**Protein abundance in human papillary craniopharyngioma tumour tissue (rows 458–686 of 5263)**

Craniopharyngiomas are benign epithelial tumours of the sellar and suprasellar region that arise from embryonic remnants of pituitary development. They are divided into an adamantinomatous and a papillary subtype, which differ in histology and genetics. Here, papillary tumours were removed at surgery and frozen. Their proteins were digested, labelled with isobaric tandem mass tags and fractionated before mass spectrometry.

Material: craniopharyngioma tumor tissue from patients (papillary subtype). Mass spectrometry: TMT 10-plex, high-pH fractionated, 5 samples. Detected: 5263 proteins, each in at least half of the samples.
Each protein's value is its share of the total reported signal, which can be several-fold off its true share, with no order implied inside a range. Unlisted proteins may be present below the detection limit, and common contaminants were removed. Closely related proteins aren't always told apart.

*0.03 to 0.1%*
A0A024QYR3 (Transmembrane 9 superfamily member); A0A096LPI6 (Uncharacterized protein); A0A140VJT8 (Testicular tissue protein Li 164); A0A140VK70 (Testis secretory sperm-binding protein Li 197a); A0A140VKA6 (Testis secretory sperm-binding protein Li 233m); A6XGL1 (Transthyretin); A8K7Q1 (cDNA FLJ77770, highly similar to Homo sapiens nucleobindin 1 (NUCB1), mRNA); ACAD9 (Complex I assembly factor ACAD9, mitochondrial); ACSL3 (Acyl-CoA synthetase long-chain family member 3, isoform CRA_a); ACTR1A (Alpha-centractin); ADAM10 (ADAM metallopeptidase domain 10, isoform CRA_b); AHCYL1 (Adenosylhomocysteinase).
AKR1B1 (Aldo-keto reductase family 1 member B1); ALCAM (CD166 antigen); ALDH18A1 (Delta-1-pyrroline-5-carboxylate synthase); ALDH1A1 (Aldehyde dehydrogenase 1A1); ALDH6A1 (Methylmalonate-semialdehyde/malonate-semialdehyde dehydrogenase [acylating], mitochondrial); ANK1 (Ankyrin-1); ANXA3 (Annexin A3); AP2A2 (AP-2 complex subunit alpha-2); AP2M1 (AP-2 complex subunit mu); ARCN1 (Archain 1, isoform CRA_a); ARF5 (ADP-ribosylation factor 5); ATAD3A (ATPase family AAA domain-containing protein 3A).
ATP13A1 (Endoplasmic reticulum transmembrane helix translocase); ATP1B1 (Sodium/potassium-transporting ATPase subunit beta-1); ATP1B3 (Sodium/potassium-transporting ATPase subunit beta-3); ATP5ME (ATP synthase F(0) complex subunit e, mitochondrial); ATP6V0D1 (V-type proton ATPase subunit); ATP6V1A (V-type proton ATPase catalytic subunit A); ATP6V1B2 (V-type proton ATPase subunit B, brain isoform); B2R8I2 (cDNA, FLJ93914, highly similar to Homo sapiens histidine-rich glycoprotein (HRG), mRNA); B2R8Z8 (cDNA, FLJ94136, highly similar to Homo sapiens synaptotagmin binding, cytoplasmic RNA interacting protein (SYNCRIP), mRNA); B2R983 (cDNA, FLJ94267, highly similar to Homo sapiens glutathione S-transferase omega 1 (GSTO1), mRNA); B2R9S4 (cDNA, FLJ94534, highly similar to Homo sapiens capping protein (actin filament), gelsolin-like(CAPG), mRNA); B2RAK1 (Aminopeptidase).
B2RBR9 (cDNA, FLJ95650, highly similar to Homo sapiens karyopherin (importin) beta 1 (KPNB1), mRNA); B4DEA7 (cDNA FLJ58131, highly similar to Secretogranin-1); B4DLJ5 (cDNA FLJ55716, highly similar to Desmocollin-2); B4DRS6 (Sideroflexin); B4DUP2 (cDNA FLJ56155, highly similar to UTP--glucose-1-phosphate uridylyltransferase 2 (EC 2.7.7.9)); B4E0R1 (Integrin beta); B4E1U9 (cDNA FLJ54776, highly similar to Cell division control protein 42 homolog); B4E2A6 (cDNA FLJ55508, highly similar to Sad1/unc-84-like protein 2); C10orf70 (Chromosome 10 open reading frame 70, isoform CRA_b); C9 (Complement component 9, isoform CRA_a); CA1 (Carbonic anhydrase 1); CAPNS1 (Calpain small subunit 1).
CAV1 (Caveolin-1); CD109 (CD109 antigen); CD163 (Scavenger receptor cysteine-rich type 1 protein M130); CD44 (CD44 antigen); CHCHD3 (MICOS complex subunit); CKMT1A (Creatine kinase U-type, mitochondrial); CLCA4 (Calcium-activated chloride channel regulator 4); CNP (2',3'-cyclic-nucleotide 3'-phosphodiesterase); CRYAB (Alpha-crystallin B chain); CRYZ (Quinone oxidoreductase); CTSB (Cathepsin B, isoform CRA_a); CYC1 (Cytochrome c1, heme protein, mitochondrial).
CYFIP1 (Cytoplasmic FMR1-interacting protein 1); DCTN1 (Dynactin subunit 1); DDX1 (ATP-dependent RNA helicase DDX1); DDX39B (Spliceosome RNA helicase DDX39B); DHX15 (ATP-dependent RNA helicase DHX15); DKFZp686E1899 (Uncharacterized protein DKFZp686E1899); DKFZp686I15212 (Ig-like domain-containing protein); DKFZp686M24262 (Medium-chain specific acyl-CoA dehydrogenase, mitochondrial); E5KSX8 (Mitochondrial transcription factor A); ECI1 (Enoyl-CoA delta isomerase 1, mitochondrial); EFTUD2 (116 kDa U5 small nuclear ribonucleoprotein component); EIF2S1 (Eukaryotic translation initiation factor 2 subunit 1).
eIF3a (Eukaryotic translation initiation factor 3 subunit A); EIF3C (Eukaryotic translation initiation factor 3 subunit C); EIF5A (Eukaryotic translation initiation factor 5A-1); EPB41L2 (Band 4.1-like protein 2); EPRS1 (Bifunctional glutamate/proline--tRNA ligase); ERMP1 (Endoplasmic reticulum metallopeptidase 1); ERP44 (Endoplasmic reticulum resident protein 44); FAM120A (Constitutive coactivator of PPAR-gamma-like protein 1); FAM3C (Protein FAM3C); FDXR (NADPH:adrenodoxin oxidoreductase, mitochondrial); FLOT2 (Flotillin-2); FTH1 (Ferritin).
FUBP1 (Far upstream element-binding protein 1); G6PD (Glucose-6-phosphate 1-dehydrogenase); GCLC (Glutamate-cysteine ligase); GCS1 (Glucosidase I); GGT1 (Glutathione hydrolase 1 proenzyme); GGT5 (Glutathione hydrolase 5 proenzyme); GNAS (Guanine nucleotide-binding protein G(s) subunit alpha isoforms XLas); GPI (Glucose-6-phosphate isomerase); GTF2I (General transcription factor IIi isoform A); H1-0 (Histone H1.0); H1-5 (Histone H1.5); H2AZ1 (Histone H2A.Z).
H2BC26 (Histone H2B type 3-B); HACD3 (Very-long-chain (3R)-3-hydroxyacyl-CoA dehydratase 3); HADH (Hydroxyacyl-coenzyme A dehydrogenase, mitochondrial); HBD (Delta globin); HDLBP (High density lipoprotein binding protein (Vigilin), isoform CRA_a); HEL-75 (Epididymis luminal protein 75); HEL-S-1 (Epididymis secretory protein Li 1); HEL-S-128m (Epididymis secretory sperm binding protein Li 128m); HEL-S-26 (Isocitrate dehydrogenase); HEL-S-43 (Protein S100); HEL-S-61 (Kinesin-like protein); HLA-DRA (HLA class II histocompatibility antigen, DR alpha chain).
HNRPH3 (Heterogeneous nuclear ribonucleoprotein H3 (2H9), isoform CRA_a); HP1BP3 (Heterochromatin protein 1-binding protein 3); HSPA2 (Heat shock-related 70 kDa protein 2); HSPH1 (Heat shock 105kDa/110kDa protein 1, isoform CRA_c); IDH3B (Isocitrate dehydrogenase); IGF2R (Cation-independent mannose-6-phosphate receptor); IGHG2 (Immunoglobulin heavy constant gamma 2); IQGAP2 (IQ motif containing GTPase activating protein 2, isoform CRA_b); LCP1 (Lymphocyte cytosolic protein 1 (L-plastin), isoform CRA_a); LGALS3BP (Galectin-3-binding protein); LYZ (Lysozyme C); MAPK1 (Mitogen-activated protein kinase).
MATR3 (Matrin-3); MBOAT7 (Membrane-bound acylglycerophosphatidylinositol O-acyltransferase MBOAT7); METTL7A (Methyltransferase like 7A, isoform CRA_a); MGST3 (Microsomal glutathione S-transferase 3); MLEC (Malectin); MRC1 (Macrophage mannose receptor 1); MTCH2 (Mitochondrial carrier homolog 2); MYO1B (Unconventional myosin-Ib); MYO1D (Unconventional myosin-Id); NCAM1 (Neural cell adhesion molecule 1); NDUFB10 (NADH dehydrogenase (Ubiquinone) 1 beta subcomplex, 10, 22kDa, isoform CRA_b); NDUFS3 (NADH dehydrogenase [ubiquinone] iron-sulfur protein 3, mitochondrial).
NDUFS8 (NADH dehydrogenase [ubiquinone] iron-sulfur protein 8, mitochondrial); NHERF1 (Na(+)/H(+) exchange regulatory cofactor NHE-RF1); NIBAN2 (Protein Niban 2); NIPSNAP2 (Protein NipSnap homolog 2); NIPSNAP3A (Protein NipSnap homolog 3A); NOMO3 (Nodal modulator 3); NOP56 (Nucleolar protein 56); NPM1 (Nucleophosmin isoform 2); NT5E (5'-nucleotidase); OAT (Ornithine aminotransferase, mitochondrial); OCIAD1 (OCIA domain-containing protein 1); OXCT1 (Succinyl-CoA:3-ketoacid coenzyme A transferase 1, mitochondrial).
PARK7 (Parkinson disease protein 7); PBXIP1 (Pre-B-cell leukemia transcription factor-interacting protein 1); PCCA (Propionyl-CoA carboxylase alpha chain, mitochondrial); PCCB (Propionyl-CoA carboxylase beta chain, mitochondrial); PEBP1 (Epididymis secretory protein Li 34); PKP3 (Plakophilin-3); PLXNB2 (Plexin-B2); PML (Protein PML); PPP1CC (Serine/threonine-protein phosphatase PP1-gamma catalytic subunit); PPP2R1A (Serine/threonine-protein phosphatase 2A 65 kDa regulatory subunit A alpha isoform); PRMT1 (Protein arginine N-methyltransferase 1); PSMA4 (Proteasome subunit alpha type-4).
PSMC5 (26S proteasome regulatory subunit 8); PSMD3 (26S proteasome non-ATPase regulatory subunit 3); PTBP1 (Polypyrimidine tract-binding protein 1); PTGFRN (PTGFRN protein); PYGB (Glycogen phosphorylase, brain form); Q59ED7 (NADPH--hemoprotein reductase); Q5U043 (S-(hydroxymethyl)glutathione dehydrogenase); Q9HBB3 (60S ribosomal protein L6); RAB10 (Ras-related protein Rab-10); RAB11B (Ras-related protein Rab-11B); RAB14 (RAB14, member RAS oncogene family, isoform CRA_a); RAB6A (H.sapiens ras-related Hrab6 protein).
RAC1 (Ras-related C3 botulinum toxin substrate 1); RALA (Ras-related protein Ral-A); RAN (GTP-binding nuclear protein Ran); RBMX (RNA-binding motif protein, X chromosome); RDX (Radixin); RHOA (Ras homolog gene family, member A, isoform CRA_a); RPL12 (Large ribosomal subunit protein uL11); RPL13 (Large ribosomal subunit protein eL13); RPL15 (Ribosomal protein L15); RPL18 (60S ribosomal protein L18); RPL18A (Large ribosomal subunit protein eL20); RPL23A (Large ribosomal subunit protein uL23).
RPL35A (Large ribosomal subunit protein eL33); RPS11 (Small ribosomal subunit protein uS17); RPS12 (Small ribosomal subunit protein eS12); RPS16 (Small ribosomal subunit protein uS9); RPS5 (Ribosomal protein S5, isoform CRA_a); RUVBL1 (RuvB-like helicase); S100A13 (Protein S100-A13); S100A6 (Protein S100-A6); SAMM50 (Sorting and assembly machinery component 50 homolog); SEC22B (Vesicle-trafficking protein SEC22b); SEC23A (Protein transport protein Sec23A); SEC24C (Protein transport protein Sec24C).
SEPTIN11 (Septin-11); SEPTIN9 (Septin-9); SF3B1 (Splicing factor 3B subunit 1); SF3B3 (Splicing factor 3B subunit 3); SFRS3 (Splicing factor arginine/serine-rich 3); SFXN1 (Sideroflexin-1); SMC1A (Structural maintenance of chromosomes protein 1A); SMC3 (Structural maintenance of chromosomes protein); SNRPD2 (Small nuclear ribonucleoprotein Sm D2); SPTBN2 (Spectrin beta chain, non-erythrocytic 2); SRI (Sorcin); SSBP1 (Single-stranded DNA-binding protein, mitochondrial).
STIP1 (Stress-induced-phosphoprotein 1); STOM (Stomatin); STOML2 (Stomatin-like protein 2, mitochondrial); STT3A (Dolichyl-diphosphooligosaccharide--protein glycosyltransferase subunit STT3A); SUCLG1 (Succinate--CoA ligase [ADP/GDP-forming] subunit alpha, mitochondrial); SYNE2 (Nesprin-2); TAGLN2 (Transgelin-2); TECR (Very-long-chain enoyl-CoA reductase); TFRC (Transferrin receptor protein 1); THBS1 (Thrombospondin 1, isoform CRA_a); TICAM2 (TIR domain-containing adapter molecule 2); TM9SF2 (Transmembrane 9 superfamily member).
TMED9 (Transmembrane emp24 protein transport domain containing 9, isoform CRA_a); TMEM43 (Transmembrane protein 43); TOMM40 (Mitochondrial import receptor subunit TOM40 homolog); TOMM70 (Mitochondrial import receptor subunit TOM70); TOP1 (Topoisomerase (DNA) I); TOP2B (DNA topoisomerase 2-beta); TUBB3 (Tubulin beta-3 chain); UFL1 (E3 UFM1-protein ligase 1); UQCRB (Cytochrome b-c1 complex subunit 7); UTRN (Utrophin); VDP (Vesicle docking protein p115, isoform CRA_a); VSNL1 (Visinin-like protein 1).
VWF (von Willebrand factor).